# Lrpap1 – Alpha-2-macroglobulin receptor-associated protein in Rattus norvegicus

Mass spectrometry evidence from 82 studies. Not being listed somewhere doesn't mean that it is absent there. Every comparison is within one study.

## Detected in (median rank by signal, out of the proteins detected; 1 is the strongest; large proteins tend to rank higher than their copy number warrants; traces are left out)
• kidney tubules: #400 of 5900 (1 study)
• atrial cardiomyocytes: #390 of 4400 (1 study)
• kidney: #490 of 4000 (6 studies, 240 to 880)
• INS-1 832/13 cells: #440 of 3200 (1 study)
• glomerulus: #650 of 6200 (1 study)
• visual cortex: #390 of 1900 (1 study)
• oligodendrocyte precursor cells: #530 of 3400 (1 study)
• INS-1 cells: #770 of 5000 (1 study)
• RCS cells: #630 of 3400 (1 study)
• INS-1E cells: #900 of 6300 (2 studies, 710 to 1100)
• cortical neurons: #670 of 3300 (2 studies, 640 to 690)
• neurointermediate lobe of pituitary: #1000 of 7400 (2 studies, 960 to 1100)
• bone marrow mesenchymal stromal cells: #1000 of 7300 (1 study)
• prostate: #800 of 3900 (1 study)
• lateral septum: #820 of 3800 (1 study)
• heart primordium: #1200 of 7200 (1 study)
• frontal cortex: #1200 of 5800 (2 studies, 1100 to 1200)
• astrocytes: #950 of 3700 (1 study)
• spermatocytes: #1100 of 4300 (1 study)
• hippocampus: #1200 of 4600 (8 studies, middle half 970 to 1500)
• Sertoli cells: #1200 of 4400 (1 study)
• liver: #1100 of 3300 (12 studies, middle half 840 to 1300)
• spermatids: #1200 of 4200 (1 study)
• testis: #1100 of 3000 (4 studies, 760 to 2100)
• medial amygdala: #1300 of 4500 (1 study)
• C6 cells: #720 of 1300 (1 study)
• spleen: #1100 of 2600 (1 study)
• cardiomyocytes: #1400 of 4000 (3 studies, 1100 to 1500)
• medial prefrontal cortex: #1500 of 4500 (1 study)
• cardiac fibroblasts: #1200 of 2800 (1 study)
• urine: #1000 of 1900 (1 study)
• ovary: #1100 of 2400 (1 study)
• left atrium: #1800 of 5600 (1 study)
• right atrium: #1900 of 5700 (1 study)
• cochlea: #1200 of 2000 (1 study)
• neocortex: #1600 of 3300 (1 study)
• heart left ventricle: #1600 of 3300 (1 study)
• heart: #1800 of 4000 (7 studies, 380 to 2700)
• PC12 cells: #1800 of 3700 (2 studies, 1200 to 2400)
• lung: #2100 of 5100 (3 studies, 1600 to 2600)
• brain: #1700 of 3200 (7 studies, 700 to 2600)
• primary hepatocytes: #1400 of 2200 (1 study)
• cardiomyocyte-neuron co-culture: #1500 of 2500 (1 study)
• nucleus accumbens: #2300 of 5900 (2 studies, 1600 to 3000)
• right ventricle: #2200 of 5300 (1 study)
• cultured neuronal cells: #2600 of 6300 (1 study)
• left ventricle: #2400 of 5400 (1 study)
• spinal cord: #2600 of 5500 (4 studies, 1700 to 4900)
• cerebellum molecular layer: #2600 of 5100 (1 study)
• cerebellar white matter: #2600 of 4900 (1 study)
• submandibular gland: #2600 of 4700 (1 study)
• primitive heart tube: #3500 of 7100 (1 study)

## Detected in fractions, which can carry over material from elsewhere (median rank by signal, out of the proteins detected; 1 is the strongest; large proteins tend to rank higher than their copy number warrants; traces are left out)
• cardiomyocytes, membranes and myofilaments: #170 of 1500 (1 study)
• INS-1E cells, membranes: #690 of 9300 (1 study)
• L6 myoblasts, membranes: #770 of 6200 (1 study)
• liver, microsomes: #720 of 5400 (1 study)
• frontal cortex, synaptosomes: #870 of 6700 (1 study)
• hippocampus, synaptoneurosomes: #930 of 3800 (1 study)
• INS-1E cells, nucleus: #2400 of 9300 (1 study)

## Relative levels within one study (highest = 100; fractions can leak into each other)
• kidney 100, liver 34, testis 20, spleen 16, down to skeletal muscle 6
• kidney 100, testis 26, lung 18, skeletal muscle 14
• kidney 100, liver 38, testis 30, brain 28
• tumor cell spheroids 100, microvascular fragment spheroids 70, angiotumoroids 45
• fractions of INS-1E cells: membranes 100, whole 62, nucleus 23, cytoplasm 3

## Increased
• neonatal rat ventricular myocytes in culture | Tbx18 transduction vs GFP transduction | 1.5-fold (n=5)

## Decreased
• angiotumoroids of primary rat breast tumor cells co-cultured with adipose-derived microvascular fragments in low-attachment culture vs spheroids of primary rat breast tumor cells grown in low-attachment culture | angiotumoroid (tumor cells plus microvascular fragments) vs tumor cell spheroid | 2.2-fold (n=4)
• membrane-enriched fraction of rat L6 myoblast cell line differentiated into myotubes | 7-day myotubes vs undifferentiated myoblasts | 1.6-fold (n=3)
• liver of male Sprague-Dawley rats | pork protein diet vs casein diet | 1.8-fold (n=10)
• primary cells from DMBA-induced mammary tumours of female Wistar rats, expanded in culture | 3D spheroid culture vs 2D monolayer culture | 2.3-fold (n=5)

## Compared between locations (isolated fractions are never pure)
• femoral bone tissue of rats | defect callus with scaffold vs contralateral bone, non-diabetic rats, 21 days | 1.7-fold higher (n=4)
• femoral bone tissue of rats | defect callus with scaffold vs contralateral bone, diabetic rats, 21 days | 2.7-fold higher (n=4)
• Rattus norvegicus INS-1E cells | cytoplasm vs total lysate | 24-fold lower (n=3)
• Rattus norvegicus INS-1E cells | nucleus vs total lysate | 2.8-fold lower (n=3)
• Rattus norvegicus | kidney vs lung | 13-fold higher (n=8, technical repeats)
• Rattus norvegicus | kidney vs liver | 2.5-fold higher (n=3)
• Rattus norvegicus | tubules vs glomeruli, after ex vivo perifusion | 2.1-fold higher (n=3)
• heart tissue of rats | left atrium vs left ventricle | 1.9-fold higher (n=3)
• Rattus norvegicus | liver vs brain | 2.6-fold higher (n=8, technical repeats)
• Rattus norvegicus | lung vs kidney | 6-fold lower (n=4)
• Rattus norvegicus | leg muscle vs kidney | 6.3-fold lower (n=4)
• Rattus norvegicus | testis vs kidney | 3.7-fold lower (n=4)